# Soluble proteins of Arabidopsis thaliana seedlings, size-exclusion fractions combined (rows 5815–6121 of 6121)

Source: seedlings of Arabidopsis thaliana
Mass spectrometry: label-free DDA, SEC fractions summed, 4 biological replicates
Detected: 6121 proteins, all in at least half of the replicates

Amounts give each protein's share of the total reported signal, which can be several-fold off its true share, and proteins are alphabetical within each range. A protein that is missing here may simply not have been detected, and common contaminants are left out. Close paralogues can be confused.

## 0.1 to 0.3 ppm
Calcium-transporting ATPase 4, plasma membrane-type (ACA4) [O22218]
Acyl-CoA-binding domain-containing protein 3 (ACBP3) [Q9STX1]
Acyl-acyl carrier protein thioesterase ATL3, chloroplastic (ALT3) [Q8W583]
Sec14p-like phosphatidylinositol transfer family protein (At1g01630) [AT1G01630]
unknown protein (At1g01770) [AT1G01770]
nuclear assembly factor 1 (At1g03530) [AT1G03530]
Transducin family protein / WD-40 repeat family protein (AT1G04140)
GDSL esterase/lipase At1g09390 (At1g09390) [O80522]
Probable aldo-keto reductase 1 (At1g10810) [Q9C5B9]
G-type lectin S-receptor-like serine/threonine-protein kinase At1g11330 (At1g11330) [Q9SXB8]
AAA-ATPase At1g43910 (At1g43910/At3g50940/At5g17730/…) [Q9LP11]
transferases (At1g51310) [AT1G51310]
unknown protein (AT1G53800)
Protein of unknown function (DUF569) (At1g59710) [AT1G59710]
Uncharacterized GPI-anchored protein At1g61900 (At1g61900) [Q8GUI4]
Transducin/WD40 repeat-like superfamily protein (At1g65030) [AT1G65030]
unknown protein (AT1G65270)
Transmembrane emp24 domain-containing protein p24delta10 (At1g69460) [Q8VY92]
Pathogenesis-related thaumatin superfamily protein (At1g73620) [AT1G73620]
SNARE-associated protein-related (AT1G79070.1)
UPF0496 protein At2g18630 (At2g18630) [Q56XQ0]
SecY protein transport family protein (AT2G34250)
ENTH/VHS family protein (AT2G36480)
BEST Arabidopsis thaliana protein match is: transcription regulators (TAIR:AT3G56220.1) (At2g40435) [AT2G40435]
Bifunctional inhibitor/lipid-transfer protein/seed storage 2S albumin superfamily protein (At2g45180) [AT2G45180]
FUNCTIONS IN: molecular_function unknown (AT3G01810)
REF/SRPP-like protein At3g05500 (At3g05500) [Q9MA63]
Cleavage and polyadenylation specificity factor (CPSF) A subunit protein (AT3G11960)
Protein kinase family protein (AT3G13670.1)
Glycosyl hydrolase family protein (AT3G47040)
DNAJ heat shock family protein (At3g47940) [AT3G47940]
AP-3 complex subunit sigma (At3g50860) [Q8VZ37]
PAP/OAS1 substrate-binding domain superfamily (AT3G51620)
NAD(P)-binding Rossmann-fold superfamily protein (At4g09750) [AT4G09750]
Polyketide cyclase/dehydrase and lipid transport superfamily protein (AT4G14060.1)
D-Tyr-tRNA(Tyr) deacylase family protein (At4g18460) [AT4G18460]
protease inhibitor/seed storage/lipid transfer protein (LTP) family protein (At4g22470) [AT4G22470]
unknown protein (At4g24880) [AT4G24880]
Regulator of Vps4 activity in the MVB pathway protein (AT4G29440)
Zinc finger CCCH domain-containing protein 52 (At5g06770) [Q9FG30]
Calcium-binding EF hand family protein (AT5G08580.1)
LUC7 related protein (AT5G17440.1)
Probable receptor-like protein kinase At5g24010 (At5g24010) [Q9FLW0]
FUNCTIONS IN: molecular_function unknown (AT5G30490)
Nuclear transport factor 2 (NTF2) family protein with RNA binding (RRM-RBD-RNP motifs) domain (AT5G48650.1)
P-loop containing nucleoside triphosphate hydrolases superfamily protein (AT5G58370)
Probable methyltransferase PMT26 (At5g64030) [Q8L7V3]
Autophagy-related protein 101 (ATG101) [F4K265]
Embryo-specific protein ATS3B (ATS3B) [Q6NPM5]
Beta-glucosidase 10 (BGLU10) [Q93ZI4]
BEL1-like homeodomain protein 1 (BLH1) [Q9SJ56]
BTB/POZ and MATH domain-containing protein 4 (BPM4) [Q9SRV1]
Callose synthase 9 (CALS9) [Q9SFU6]
Protein CASP (CASP) [Q9LS42]
Calmodulin-like protein 10 (CML10) [P30187]
Acyl-CoA hydrolase 1 (CNTE1) [Q5FYU1]
Ubiquinone biosynthesis O-methyltransferase, mitochondrial (COQ3) [O49354]
Sterol 14-demethylase (CYP51G1) [Q9SAA9]
Cytochrome P450 705A5 (CYP705A5) [Q9FI39]
Protein ENDOPLASMIC RETICULUM-ARRESTED PEN3 (EAP3) [Q9S7R7]
Em-like protein GEA6 (EM6) [Q02973]
Pentatricopeptide repeat-containing protein At4g39620, chloroplastic (EMB2453) [Q9SV96]
Protein EXECUTER 1, chloroplastic (EX1) [Q93YW0]
1-phosphatidylinositol-3-phosphate 5-kinase FAB1A (FAB1A) [Q0WUR5]
CAAX prenyl protease 1 homolog (FACE1) [Q8RX88]
Protein FATTY ACID EXPORT 3, chloroplastic (FAX3) [Q9ZVH7]
Galacturonosyltransferase 8 (GAUT8) [Q9LSG3]
Glutamate receptor 3.3 (GLR3.3/GLR3.2) [Q9C8E7]
Probable beta-1,4-xylosyltransferase IRX10L (IRX10L) [Q940Q8]
3-oxoacyl-[acyl-carrier-protein] synthase, mitochondrial (KAS) [Q8L3X9]
Kinesin-like protein KIN-UA (KINUA) [Q9FZ06]
Lipoxygenase 6, chloroplastic (LOX6) [Q9CAG3]
Protein LOW PHOTOSYNTHETIC EFFICIENCY 1, chloroplastic (LPE1) [Q9SNB7]
Mediator of RNA polymerase II transcription subunit 33A (MED33A) [Q9LUG9]
Myosin-binding protein 1 (MYOB1) [F4HXQ7]
Cytoplasmic tRNA 2-thiolation protein 1 (NCS6) [O64862]
DNA-directed RNA polymerases IV and V subunit 2 (NRPD2) [Q9LK40]
Outer envelope protein 64, chloroplastic (OEP64) [Q9LVH5]
Prolyl 4-hydroxylase 2 (P4H2) [F4JAU3]
Phosphatidate phosphatase PAH2 (PAH2) [Q9FMN2]
Protein disulfide isomerase-like 1-5 (PDIL1-5) [A3KPF5]
Peroxidase 44 (PER44) [Q93V93]
Myb family transcription factor PHL7 (PHL7) [Q9SJW0]
Patatin-like protein 1 (PLP1) [O23179]
Probable peroxygenase 3 (PXG3) [O22788]
DNA repair protein RAD50 (RAD50) [Q9SL02]
Regulatory-associated protein of TOR 1 (RAPTOR1/RAPTOR2) [Q93YQ1]
ATP-dependent DNA helicase Q-like 2 (RECQL2) [Q9FT73]
DEAD-box ATP-dependent RNA helicase 32 (RH32) [Q9FFT9]
Probable inactive receptor kinase At1g48480 (RKL1) [Q9LP77]
Homeobox-DDT domain protein RLT1 (RLT1) [F4HY56]
Replication protein A 70 kDa DNA-binding subunit D (RPA1D) [Q9FME0]
Protein transport protein SEC23 G (SEC23G) [Q84WI4]
Probable transcriptional regulator SLK3 (SLK3/SLK1) [F4JT98]
Shewanella-like protein phosphatase 1 (SLP1) [Q8L774]
BTB/POZ domain-containing protein SR1IP1 (SR1IP1) [Q66GP0]
Dolichyl-diphosphooligosaccharide--protein glycosyltransferase subunit STT3A (STT3A) [Q93ZY3]
Syntaxin-132 (SYP132) [Q8VZU2]
ATP synthase protein YMF19 (YMF19) [P93303]
Zinc-finger homeodomain protein 1 (ZHD1) [Q9FKP8]

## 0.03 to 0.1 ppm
ABC transporter B family member 28 (ABCB28) [Q8LPQ6]
Putative calcium-transporting ATPase 11, plasma membrane-type (ACA11) [Q9M2L4]
ADP-ribosylation factor GTPase-activating protein AGD4 (AGD4) [Q9SMX5]
Protein argonaute 2 (AGO2) [Q9SHF3]
AT-hook motif nuclear-localized protein 29 (AHL29) [Q9C9K7]
Metacaspase-9 (AMC9) [Q9FYE1]
AMSH-like ubiquitin thioesterase 1 (AMSH1) [Q8VYB5]
AP-1 complex subunit mu-1 (AP1M1) [Q9SAC9]
Anaphase-promoting complex subunit 5 (APC5) [Q8H1U4]
GDSL esterase/lipase APG (APG) [Q9LU14]
Probable E3 ubiquitin-protein ligase ARI5 (ARI5) [Q8L829]
Two-component response regulator ARR9 (ARR9/ARR8) [O80366]
DNA-directed RNA polymerase, subunit M, archaeal (At1g01210) [AT1G01210]
Transcription factor TFIIE, alpha subunit (At1g03280) [AT1G03280]
1-aminocyclopropane-1-carboxylate oxidase homolog 4 (At1g03400) [Q94A78]
Probable methyltransferase PMT8 (At1g04430) [Q940J9]
Transmembrane emp24 domain-containing protein p24delta5 (At1g21900) [Q8RWM6]
FUNCTIONS IN: molecular_function unknown (At1g26470) [AT1G26470]
Probable methyltransferase PMT20 (At1g31850/ERD3) [Q9C6S7]
5-3 exonuclease family protein (AT1G34380)
RNA-binding S4 domain-containing protein (At1g53120) [AT1G53120]
disease resistance protein (TIR class), putative (AT1G61100)
F-box/kelch-repeat protein At1g64840 (At1g64840) [Q9XIR1]
Protein of unknown function (DUF1218) (At1g68220) [AT1G68220]
unknown protein (AT1G73350)
Pentatricopeptide repeat-containing protein At1g76280 (At1g76280) [Q9SGQ6]
nucleic acid binding (AT2G02570)
unknown protein (At2g12400) [AT2G12400]
Pathogenesis-related thaumatin superfamily protein (At2g28790) [AT2G28790]
Cysteine/Histidine-rich C1 domain family protein (At2g44370) [AT2G44370]
SMAD/FHA domain-containing protein (AT2G45460)
Peptide chain release factor 1, mitochondrial (At2g47020) [A2RVR7]
At3g05070 (At3g05070) [AT3G05070]
mRNA capping enzyme family protein (At3g09100) [AT3G09100]
Cwf15 / Cwc15 cell cycle control family protein (AT3G13200.1)
unknown protein (At3g14910) [AT3G14910]
Leucine-rich repeat (LRR) family protein (At3g17640) [AT3G17640]
unknown protein (At3g19900) [AT3G19900]
Cyclopropane-fatty-acyl-phospholipid synthase (AT3G23510)
KxDL motif protein (At3g29130) [AT3G29130]
RNA cytidine acetyltransferase 2 (At3g57940) [Q9M2Q4]
F-box protein At3g58530 (At3g58530) [Q8LB33]
DNA-directed RNA polymerase, subunit M, archaeal (At4g07950) [AT4G07950]
Putative cysteine-rich receptor-like protein kinase At4g11521 (At4g11521) [Q8LPI0]
RNA recognition motif (RRM)-containing protein (At4g12640) [AT4G12640]
triglyceride lipases (At4g13550) [AT4G13550]
Bet1-like protein At4g14600 (At4g14600/At1g29060) [Q8VXX9]
hAT transposon superfamily (AT4G15020.2)
Probable protein phosphatase 2C 55 (At4g16580) [Q9SUK9]
Probable methyltransferase PMT14 (At4g18030) [Q94EJ6]
Ankyrin repeat family protein (AT4G19150)
nucleotide binding (At4g19610) [AT4G19610]
ARM repeat superfamily protein (At4g23540) [AT4G23540]
Transcription elongation factor (TFIIS) family protein (At4g24200) [AT4G24200]
Got1/Sft2-like vescicle transport protein family (At4g26550) [AT4G26550]
NAD(P)-binding Rossmann-fold superfamily protein (AT4G31530)
Mitochondrial glycoprotein family protein (At4g31930) [AT4G31930]
ARM repeat superfamily protein (At5g06350) [AT5G06350]
unknown protein (AT5G08060.1)
At5g08320 (At5g08320) [AT5G08320]
las1-like family protein (AT5G12220)
AT5g13210/T31B5_30 (At5g13210) [AT5G13210]
NADH dehydrogenase [ubiquinone] 1 alpha subcomplex subunit 8-B (At5g18800) [Q8LGE7]
Eukaryotic aspartyl protease family protein (At5g19120) [AT5G19120]
Leucine-rich repeat (LRR) family protein (At5g23400) [AT5G23400]
unknown protein (AT5G23510)
Ubiquitin-like superfamily protein (At5g25270) [AT5G25270]
FAD/NAD(P)-binding oxidoreductase family protein (AT5G39940)
Pentatricopeptide repeat-containing protein At5g39980, chloroplastic (At5g39980) [Q9FLD8]
Sec14p-like phosphatidylinositol transfer family protein (AT5G47730)
unknown protein (At5g47830) [AT5G47830]
Protein kinase superfamily protein (At5g50180) [AT5G50180]
alpha/beta-Hydrolases superfamily protein (AT5G51180)
Probable aminotransferase TAT2 (At5g53970) [Q9FN30]
Late embryogenesis abundant (LEA) protein-related (At5g60520) [AT5G60520]
RNA methyltransferase family protein (AT5G64150.1)
NADPH-dependent diflavin oxidoreductase 1 (ATR3) [Q6NPS8]
BEACH domain-containing protein B (BCHB) [F4I9T0]
Inactive LRR receptor-like serine/threonine-protein kinase BIR2 (BIR2) [Q9LSI9]
BEL1-like homeodomain protein 3 (BLH3) [Q9FWS9]
Cell wall / vacuolar inhibitor of fructosidase 2 (C/VIF2) [O49603]
Callose synthase 12 (CALS12) [Q9ZT82]
KDEL-tailed cysteine endopeptidase CEP3 (CEP3) [Q9STL5]
Protein CHROMATIN REMODELING 24 (CHR24) [Q8W103]
CBL-interacting serine/threonine-protein kinase 12 (CIPK12/CIPK19) [Q9SN43]
Calcium-dependent lipid-binding protein (CLB) [Q9LEX1]
Protein CLP1 homolog (CLPS3) [Q9SR06]
CLP protease regulatory subunit CLPX3, mitochondrial (CLPX3) [Q66GN9]
Calcium-dependent protein kinase 12 (CPK12) [Q42396]
Cellulose synthase-like protein B4 (CSLB4) [O80891]
Chitinase-like protein 1 (CTL1) [Q9MA41]
Cytochrome P450 71A16 (CYP71A16) [Q9FH66]
DDT domain-containing protein DDR4 (DDR4) [F4IDY7]
Protein DSS1 HOMOLOG ON CHROMOSOME V (DSS1(V)) [Q9FL96]
DnaJ protein ERDJ2B (ERDJ2B) [F4JIN3]
Myrosinase-binding protein 2 (F-ATMBP) [Q9SAV1]
Protein FORGETTER 1 (FGT1) [F4IF36]
Probable galacturonosyltransferase 9 (GAUT9) [Q9FWA4]
GLABROUS1 enhancer-binding protein (GEBP/GPL1/GPL2) [Q9ASZ1]
Glutathione S-transferase U4 (GSTU4) [Q9ZW27]
Trihelix transcription factor GT-2 (GT-2) [Q39117]
Probable L-gulonolactone oxidase 6 (GULLO6) [O81032]
Immune-associated nucleotide-binding protein 9 (IAN9) [F4HT21]
Protein indeterminate-domain 5, chloroplastic (IDD5) [Q9ZUL3]
Transcriptional repressor ILP1 (ILP1) [Q9FNN3]
Chromatin-remodeling ATPase INO80 (INO80) [Q8RXS6]
Kinesin-like protein KIN-4A (KIN4A) [Q8GS71]
Lecithin-cholesterol acyltransferase-like 1 (LCAT1) [Q9FZI8]
Long chain base biosynthesis protein 1 (LCB1) [Q94IB8]
Lycopene beta cyclase, chloroplastic (LCY1) [Q38933]
Protein LIGHT-DEPENDENT SHORT HYPOCOTYLS 6 (LSH6) [Q9LMK2]
Protein LIGHT-DEPENDENT SHORT HYPOCOTYLS 9 (LSH9) [Q9SN52]
Sm-like protein LSM1A (LSM1A) [Q945P8]
Target of rapamycin complex subunit LST8-1 (LST8-1) [Q9LV27]
Transcription factor MAMYB (MAMYB) [Q9ASQ2]
Mediator of RNA polymerase II transcription subunit 13 (MED13) [F4I096]
Mediator of RNA polymerase II transcription subunit 15a (MED15A) [F4I171]
Mediator of RNA polymerase II transcription subunit 17 (MED17) [F4K460]
Membrin-11 (MEMB11/MEMB12) [Q9SJL6]
MAR-binding filament-like protein 1 (MFP1) [Q9LW85]
Transcription termination factor MTERF5, chloroplastic (MTERF5) [F4JVI3]
NAD(P)H-quinone oxidoreductase subunit K, chloroplastic (ndhK) [P56756]
NAD(P)H-quinone oxidoreductase subunit S, chloroplastic (ndhS) [Q9T0A4]
Non-specific phospholipase C1 (NPC1) [Q8L7Y9]
Dolichyl-diphosphooligosaccharide--protein glycosyltransferase subunit 1A (OST1A) [Q9SFX3]
Pectin acetylesterase 12 (PAE12) [Q9SFF6]
Probable polyamine oxidase 4 (PAO4) [Q8H191]
Peptidyl-prolyl cis-trans isomerase PASTICCINO1 (PAS1) [Q7DMA9]
Protein PAT1 homolog 1 (PAT1H1) [F4J077]
Pentatricopeptide repeat-containing protein At2g29760, chloroplastic (PCMP-H33) [O82380]
Protein disulfide-isomerase 5-2 (PDIL5-2) [Q94F09]
15-cis-phytoene desaturase, chloroplastic/chromoplastic (PDS) [Q07356]
Peroxidase 71 (PER71) [Q43387]
Proline-rich receptor-like protein kinase PERK1 (PERK1) [Q9LV48]
Pectinesterase 2 (PME2) [Q42534]
DNA polymerase delta catalytic subunit (POLD1) [Q9LVN7]
Pentatricopeptide repeat-containing protein At5g04810, chloroplastic (PPR4) [Q0WMY5]
Photosystem I P700 chlorophyll a apoprotein A2 (psaB) [P56767]
U-box domain-containing protein 4 (PUB4) [O22193]
Peroxisomal nicotinamide adenine dinucleotide carrier (PXN) [O04200]
Probable galactinol--sucrose galactosyltransferase 4 (RFS4) [Q9SYJ4]
E3 ubiquitin-protein ligase RGLG4 (RGLG4) [Q9SAL0]
DEAD-box ATP-dependent RNA helicase 25 (RH25) [Q94C75]
DEAD-box ATP-dependent RNA helicase 5 (RH5) [Q9C551]
Receptor homology region, transmembrane domain- and RING domain-containing protein 2 (RMR2) [Q8VZ14]
Serine/arginine-rich SC35-like splicing factor SCL33 (SCL33) [Q9SEU4]
Serine carboxypeptidase-like 4 (SCPL4) [Q9CAU4]
Short-chain dehydrogenase reductase 3b (SDR3b) [Q94K41]
Tetratricopeptide repeat protein SKI3 (SKI3) [F4I3Z5]
F-box protein SKIP22 (SKIP22) [Q9ZUB8]
Cyclin-dependent protein kinase inhibitor SMR2 (SMR2) [Q9SGE2]
Paired amphipathic helix protein Sin3-like 5 (SNL5) [Q9XIE1]
Serine/threonine-protein kinase SRK2H (SRK2H) [Q9FFP9]
Protein STRICTOSIDINE SYNTHASE-LIKE 8 (SSL8) [Q9M1J7]
SUPPRESSOR-OF-WHITE-APRICOT/SURP RNA-binding domain containing protein 1 (SWAP1) [O49570]
Synaptotagmin-1 (SYT1) [Q9SKR2]
Probable aminotransferase TAT3 (TAT3) [Q9SK47]
Transcription factor TCP22 (TCP22) [Q9C7G4]
THO complex subunit 6 (THO6) [Q8L4M1]
Mitochondrial import receptor subunit TOM40-1 (TOM40-1) [Q9LHE5]
Serine/threonine-protein kinase TOR (TOR) [Q9FR53]
Protein TRAUCO (TRO) [Q9C8J7]
Splicing factor U2af large subunit A (U2AF65A) [O23212]
Ubiquitin carboxyl-terminal hydrolase 5 (UBP5) [O22207]
Ubiquitin carboxyl-terminal hydrolase (UCH1) [Q9FFF2]
UDP-glycosyltransferase 72D1 (UGT72D1) [Q9ZU72]
Villin-1 (VLN1) [O81643]
WPP domain-containing protein 1 (WPP1) [Q9FMH6]
Zinc finger transcription factor YY1 (YY1) [Q2V3L3]

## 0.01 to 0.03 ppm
ABC transporter B family member 4 (ABCB4/ABCB21) [O80725]
ABC transporter C family member 14 (ABCC14/ABCC4) [Q9LZJ5]
ABC transporter D family member 1 (ABCD1) [Q94FB9]
ADP-ribosylation factor-like protein 8a (ARL8A) [Q8VY57]
histidine acid phosphatase family protein (At1g09870) [AT1G09870]
Probable protein phosphatase 2C 12 (At1g47380) [Q9FX08]
D-isomer specific 2-hydroxyacid dehydrogenase family protein (At1g72190) [AT1G72190]
2-oxoglutarate (2OG) and Fe(II)-dependent oxygenase superfamily protein (At1g78550) [AT1G78550]
Arabidopsis phospholipase-like protein (PEARLI 4) family (AT2G16900)
Plant protein of unknown function (DUF946) (At2g44230) [AT2G44230]
NAD(P)-binding Rossmann-fold superfamily protein (AT3G55290)
RNA-binding (RRM/RBD/RNP motifs) family protein (AT4G36960)
unknown protein (At5g13970) [AT5G13970]
Zn-dependent exopeptidases superfamily protein (AT5G20660)
alpha/beta-Hydrolases superfamily protein (AT5G38520)
COP1-interacting protein 7 (CIP7) [O80386]
DnaJ protein ERDJ3B (ERDJ3B) [Q9LZK5]
Ferritin-2, chloroplastic (FER2) [Q9SRL5]
Flavin-containing monooxygenase FMO GS-OX4 (FMOGS-OX4) [Q93Y23]
Protein HESO1 (HESO1) [Q5XET5]
17.6 kDa class I heat shock protein 3 (HSP17.6C/HSP18.1) [P13853]
Monooxygenase 2 (MO2) [O81816]
DNA-directed RNA polymerases II, IV and V subunit 9A (NRPB9A) [Q6NLH0]
Nuclear pore complex protein NUP88 (NUP88) [Q9FFK6]
Protein PAL OF QUIRKY (POQ) [Q9LF06]
Vesicle-associated protein 2-1 (PVA21) [Q9LVU1]
Remorin 1.4 (REM1.4) [Q9FFA5]
Large ribosomal subunit protein eL29z (RPL29A/RPL29B) [Q9M7X7]
Root phototropism protein 2 (RPT2) [Q682S0]
Squalene synthase 1 (SQS1) [P53799]
Protein THALLO (THAL) [Q8L3P4]

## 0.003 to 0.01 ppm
Protein kinase superfamily protein (AT5G22840)
Autophagy-related protein 13a (ATG13A) [Q9SCK0]
Cytochrome b6 (petB) [P56773]
Arabinosyltransferase RRA3 (RRA3) [Q9LN62]

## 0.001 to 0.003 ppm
Eukaryotic aspartyl protease family protein (At3g25700) [AT3G25700]

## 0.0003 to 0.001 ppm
Protein of unknown function (DUF3414) (At4g38760) [AT4G38760]

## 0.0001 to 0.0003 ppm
Heat shock 70 kDa protein 5 (HSP70-5) [Q9S9N1]